**Act5C – Actin-5C in Anopheles gambiae**

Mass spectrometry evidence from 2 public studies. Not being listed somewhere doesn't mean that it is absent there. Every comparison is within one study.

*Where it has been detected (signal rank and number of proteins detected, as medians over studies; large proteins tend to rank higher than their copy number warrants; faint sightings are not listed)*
  Ag55 cells (Anopheles gambiae with Autographa californica multiple nucleopolyhedrovirus) [no. 3 of 1300 (1 study)]
  salivary gland (Anopheles gambiae with Plasmodium berghei) [no. 16 of 3000 (1 study)]
  salivary gland [no. 22 of 2600 (1 study)]
  saliva (Anopheles gambiae with Plasmodium berghei) [no. 18 of 44 (1 study)]
  saliva (Anopheles gambiae with Plasmodium falciparum) [no. 25 of 73 (1 study)]
  saliva [no. 42 of 110 (1 study)]